**LOC107941914 (glucan endo-1,3-beta-D-glucosidase), Gossypium hirsutum [A0A1U8MW22]**

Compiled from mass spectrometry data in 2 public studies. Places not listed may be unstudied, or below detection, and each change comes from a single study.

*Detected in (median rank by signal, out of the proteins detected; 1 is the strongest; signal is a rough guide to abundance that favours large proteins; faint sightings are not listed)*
* pollen, binucleate microspore stage | #340 of 4500 (1 study)
* pollen | #200 of 810 (1 study)
* pollen, tetrad stage | #700 of 4400 (1 study)
* pollen, uninucleate microspore stage | #1100 of 4400 (1 study)